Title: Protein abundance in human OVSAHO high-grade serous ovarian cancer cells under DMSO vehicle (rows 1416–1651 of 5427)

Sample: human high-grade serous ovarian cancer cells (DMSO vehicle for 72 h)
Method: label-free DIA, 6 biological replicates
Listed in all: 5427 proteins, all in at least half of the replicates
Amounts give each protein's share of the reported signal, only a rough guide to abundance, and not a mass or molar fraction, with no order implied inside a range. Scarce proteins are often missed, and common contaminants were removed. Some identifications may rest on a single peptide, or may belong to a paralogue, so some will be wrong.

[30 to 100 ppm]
ABHD14B (Putative protein-lysine deacylase ABHD14B)
ACOT13 (Acyl-coenzyme A thioesterase 13)
ACP2 (Lysosomal acid phosphatase)
ACTR3B (Actin-related protein 3B)
ACY1 (Aminoacylase-1)
ADD1 (Alpha-adducin)
ADNP (Activity-dependent neuroprotector homeobox protein)
ADSL (Adenylosuccinate lyase)
AHCYL2 (Adenosylhomocysteinase 3)
AIF1L (Allograft inflammatory factor 1-like)
AKT1S1 (Proline-rich AKT1 substrate 1)
ALPL (Alkaline phosphatase, tissue-nonspecific isozyme)
APP (Amyloid-beta precursor protein)
ARK2N (Protein ARK2N)
ARL2 (ADP-ribosylation factor-like protein 2)
ASF1B (Histone chaperone ASF1B)
ATP6V1G1 (V-type proton ATPase subunit G 1)
ATXN2L (Ataxin-2-like protein)
BAD (Bcl2-associated agonist of cell death)
BASP1 (Brain acid soluble protein 1)
BAX (Apoptosis regulator BAX)
BZW1 (eIF5-mimic protein 2)
C1orf122 (Uncharacterized protein C1orf122)
CARS1 (Cysteine--tRNA ligase, cytoplasmic)
CARS2 (Probable cysteine--tRNA ligase, mitochondrial)
CD2AP (CD2-associated protein)
CD320 (CD320 antigen)
CDK2 (Cyclin-dependent kinase 2)
CHMP5 (Charged multivesicular body protein 5)
CHORDC1 (Cysteine and histidine-rich domain-containing protein 1)
CISD2 (CDGSH iron-sulfur domain-containing protein 2)
CLCC1 (Chloride channel CLIC-like protein 1)
CLEC16A (Protein CLEC16A)
CLIC5 (Chloride intracellular channel protein 5)
CMC2 (COX assembly mitochondrial protein 2 homolog)
CNOT10 (CCR4-NOT transcription complex subunit 10)
COL18A1 (Collagen alpha-1(XVIII) chain)
COPS8 (COP9 signalosome complex subunit 8)
CSNK2B (Casein kinase II subunit beta)
CTBP2 (C-terminal-binding protein 2)
CTPS1 (CTP synthase 1)
CUL1 (Cullin-1)
CYRIB (CYFIP-related Rac1 interactor B)
DBNL (Drebrin-like protein)
DCTN3 (Dynactin subunit 3)
DCTPP1 (dCTP pyrophosphatase 1)
DCXR (L-xylulose reductase)
DDRGK1 (DDRGK domain-containing protein 1)
DDX18 (ATP-dependent RNA helicase DDX18)
DDX39B (Spliceosome RNA helicase DDX39B)
DERL1 (Derlin-1)
DNAJA3 (DnaJ homolog subfamily A member 3, mitochondrial)
DNAJC3 (DnaJ homolog subfamily C member 3)
DNPEP (Aspartyl aminopeptidase)
DPP3 (Dipeptidyl peptidase 3)
DR1 (Protein Dr1)
DRG1 (Developmentally-regulated GTP-binding protein 1)
E7EVH7 (Kinesin light chain)
EEF1E1 (Eukaryotic translation elongation factor 1 epsilon-1)
EFNB1 (Ephrin-B1)
EHD1 (EH domain-containing protein 1)
EIF4E (Eukaryotic translation initiation factor 4E)
EIF4G3 (Eukaryotic translation initiation factor 4 gamma 3)
ELOC (Elongin-C)
EMC1 (ER membrane protein complex subunit 1)
ENY2 (Transcription and mRNA export factor ENY2)
ERGIC1 (Endoplasmic reticulum-Golgi intermediate compartment protein 1)
FAM136A (Protein FAM136A)
FARP1 (FERM, ARHGEF and pleckstrin domain-containing protein 1)
FARSA (Phenylalanine--tRNA ligase alpha subunit)
FBLN1 (Fibulin-1)
FLYWCH2 (FLYWCH family member 2)
FMR1 (Fragile X messenger ribonucleoprotein 1)
FTSJ3 (pre-rRNA 2'-O-ribose RNA methyltransferase FTSJ3)
FUNDC2 (FUN14 domain-containing protein 2)
FXR1 (RNA-binding protein FXR1)
GAA (Lysosomal alpha-glucosidase)
GADD45GIP1 (Large ribosomal subunit protein mL64)
GATAD2A (Transcriptional repressor p66-alpha)
GCN1 (Stalled ribosome sensor GCN1)
GCSH (Glycine cleavage system H protein, mitochondrial)
GM2A (Ganglioside GM2 activator)
GNAI2 (Guanine nucleotide-binding protein G(i) subunit alpha-2)
GNB1 (Guanine nucleotide-binding protein G(I)/G(S)/G(T) subunit beta-1)
GNG5 (Guanine nucleotide-binding protein G(I)/G(S)/G(O) subunit gamma-5)
GPX4 (Phospholipid hydroperoxide glutathione peroxidase GPX4)
GRWD1 (Glutamate-rich WD repeat-containing protein 1)
GSPT1 (Eukaryotic peptide chain release factor GTP-binding subunit ERF3A)
GSR (Glutathione reductase, mitochondrial)
GYG1 (Glycogenin-1)
HINT2 (Adenosine 5'-monophosphoramidase HINT2)
HLA-B (HLA class I histocompatibility antigen, B alpha chain)
HLTF (Helicase-like transcription factor)
HMGN3 (High mobility group nucleosome-binding domain-containing protein 3)
HSPA4L (Heat shock 70 kDa protein 4L)
IGLL5 (Immunoglobulin lambda-like polypeptide 5)
ILVBL (2-hydroxyacyl-CoA lyase 2)
IRF2BP2 (Interferon regulatory factor 2-binding protein 2)
IST1 (IST1 homolog)
K7EQG2 (Uncharacterized protein)
KLC4 (Kinesin light chain 4)
LAMA3 (Laminin subunit alpha-3)
LIG1 (DNA ligase 1)
LUC7L (Putative RNA-binding protein Luc7-like 1)
LUM (Lumican)
LYPLA2 (Acyl-protein thioesterase 2)
LZIC (Protein LZIC)
LZTFL1 (Leucine zipper transcription factor-like protein 1)
MAGED2 (Melanoma-associated antigen D2)
ME2 (NAD-dependent malic enzyme, mitochondrial)
MECOM (Histone-lysine N-methyltransferase MECOM)
MESD (LRP chaperone MESD)
MORF4L2 (Mortality factor 4-like protein 2)
MRPL19 (Large ribosomal subunit protein bL19m)
MRPL23 (Large ribosomal subunit protein uL23m)
MRPL43 (Large ribosomal subunit protein mL43)
MRPS16 (Small ribosomal subunit protein bS16m)
MRPS23 (Small ribosomal subunit protein mS23)
MRPS27 (Small ribosomal subunit protein mS27)
MRPS28 (Small ribosomal subunit protein bS1m)
MRPS33 (Small ribosomal subunit protein mS33)
MRPS6 (Small ribosomal subunit protein bS6m)
MRPS7 (Small ribosomal subunit protein uS7m)
MYH14 (Myosin-14)
NAA15 (N-alpha-acetyltransferase 15, NatA auxiliary subunit)
NABP2 (SOSS complex subunit B1)
NAE1 (NEDD8-activating enzyme E1 regulatory subunit)
NAGK (N-acetyl-D-glucosamine kinase)
NAT10 (RNA cytidine acetyltransferase)
NDUFA5 (NADH dehydrogenase [ubiquinone] 1 alpha subcomplex subunit 5)
NDUFAB1 (Acyl carrier protein, mitochondrial)
NDUFS3 (NADH dehydrogenase [ubiquinone] iron-sulfur protein 3, mitochondrial)
NDUFS6 (NADH dehydrogenase [ubiquinone] iron-sulfur protein 6, mitochondrial)
NDUFS7 (NADH dehydrogenase [ubiquinone] iron-sulfur protein 7, mitochondrial)
NMD3 (60S ribosomal export protein NMD3)
NOL7 (U3 small nucleolar RNA-associated protein NOL7)
NOMO1 (BOS complex subunit NOMO1)
NPEPPS (Puromycin-sensitive aminopeptidase)
NUDT21 (Cleavage and polyadenylation specificity factor subunit 5)
NUDT9 (ADP-ribose pyrophosphatase, mitochondrial)
NUP160 (Nuclear pore complex protein Nup160)
NUP35 (Nucleoporin NUP35)
OCIAD1 (OCIA domain-containing protein 1)
OSTC (Oligosaccharyltransferase complex subunit OSTC)
PALM (Paralemmin-1)
PAM16 (Mitochondrial import inner membrane translocase subunit TIM16)
PEX14 (Peroxisomal membrane protein PEX14)
PHACTR4 (Phosphatase and actin regulator 4)
PITRM1 (Presequence protease, mitochondrial)
PKN1 (Serine/threonine-protein kinase N1)
PLIN3 (Perilipin-3)
PLPP3 (Phospholipid phosphatase 3)
PNPO (Pyridoxine-5'-phosphate oxidase)
PNPT1 (Polyribonucleotide nucleotidyltransferase 1, mitochondrial)
POLR2B (DNA-directed RNA polymerase II subunit RPB2)
PPAT (Amidophosphoribosyltransferase)
PPP1R9A (Neurabin-1)
PPP2CA (Serine/threonine-protein phosphatase 2A catalytic subunit alpha isoform)
PREB (Guanine nucleotide-exchange factor SEC12)
PRMT5 (Protein arginine N-methyltransferase 5)
PSMD13 (26S proteasome non-ATPase regulatory subunit 13)
PURB (Transcriptional regulator protein Pur-beta)
PYCR1 (Pyrroline-5-carboxylate reductase 1, mitochondrial)
QARS1 (Glutamine--tRNA ligase)
RAB10 (Ras-related protein Rab-10)
RAB13 (Ras-related protein Rab-13)
RAB1A (Ras-related protein Rab-1A)
RAB34 (Ras-related protein Rab-34)
RAB4A (Ras-related protein Rab-4A)
RABGGTB (Geranylgeranyl transferase type-2 subunit beta)
RAVER1 (Ribonucleoprotein PTB-binding 1)
RBM25 (RNA-binding protein 25)
RBMXL1 (RNA binding motif protein, X-linked-like-1)
RCN2 (Reticulocalbin-2)
RER1 (Protein RER1)
RFC2 (Replication factor C subunit 2)
RNF113A (E3 ubiquitin-protein ligase RNF113A)
RNF114 (E3 ubiquitin-protein ligase RNF114)
RPA2 (Replication protein A 32 kDa subunit)
RPS29 (Small ribosomal subunit protein uS14)
SAP18 (Histone deacetylase complex subunit SAP18)
SEC16A (Protein transport protein Sec16A)
SEC23B (Protein transport protein Sec23B)
SEC61A1 (Protein transport protein Sec61 subunit alpha isoform 1)
SENP3 (Sentrin-specific protease 3)
SEPHS1 (Selenide, water dikinase 1)
SEPTIN8 (Septin-8)
SLC25A10 (Mitochondrial dicarboxylate carrier)
SLC34A2 (Sodium-dependent phosphate transport protein 2B)
SMC1A (Structural maintenance of chromosomes protein 1A)
SMC3 (Structural maintenance of chromosomes protein 3)
SNRPB2 (U2 small nuclear ribonucleoprotein B'')
SNX2 (Sorting nexin-2)
SNX6 (Sorting nexin-6)
SOD2 (Superoxide dismutase [Mn], mitochondrial)
SORT1 (Sortilin)
SRP19 (Signal recognition particle 19 kDa protein)
SRP72 (Signal recognition particle subunit SRP72)
SRSF10 (Serine/arginine-rich splicing factor 10)
SRSF11 (Serine/arginine-rich splicing factor 11)
STUB1 (E3 ubiquitin-protein ligase CHIP)
SUCLG2 (Succinate--CoA ligase [GDP-forming] subunit beta, mitochondrial)
TARDBP (TAR DNA-binding protein 43)
TCEAL3 (Transcription elongation factor A protein-like 3)
TCERG1 (Transcription elongation regulator 1)
TFB2M (Dimethyladenosine transferase 2, mitochondrial)
TM9SF4 (Transmembrane 9 superfamily member 4)
TMED10 (Transmembrane emp24 domain-containing protein 10)
TMEM165 (Putative divalent cation/proton antiporter TMEM165)
TMX2 (Thioredoxin-related transmembrane protein 2)
TOE1 (Target of EGR1 protein 1)
TOR1AIP1 (Torsin-1A-interacting protein 1)
TRIP10 (Cdc42-interacting protein 4)
TRIP13 (Pachytene checkpoint protein 2 homolog)
TRMT10C (tRNA methyltransferase 10 homolog C)
TSN (Translin)
TSPYL5 (Testis-specific Y-encoded-like protein 5)
TSTD1 (Thiosulfate:glutathione sulfurtransferase)
TTLL12 (Tubulin--tyrosine ligase-like protein 12)
TWF1 (Twinfilin-1)
TWSG1 (Twisted gastrulation protein homolog 1)
TXLNA (Alpha-taxilin)
UBE2H (Ubiquitin-conjugating enzyme E2 H)
UBFD1 (Ubiquitin domain-containing protein UBFD1)
UBQLN2 (Ubiquilin-2)
UBR4 (E3 ubiquitin-protein ligase UBR4)
UBXN4 (UBX domain-containing protein 4)
UBXN7 (UBX domain-containing protein 7)
UCHL5 (Ubiquitin carboxyl-terminal hydrolase isozyme L5)
UFD1 (Ubiquitin recognition factor in ER-associated degradation protein 1)
UROD (Uroporphyrinogen decarboxylase)
USP10 (Ubiquitin carboxyl-terminal hydrolase 10)
VAMP2 (Vesicle-associated membrane protein 2)
VASP (Vasodilator-stimulated phosphoprotein)
YLPM1 (YLP motif-containing protein 1)
ZFR (Zinc finger RNA-binding protein)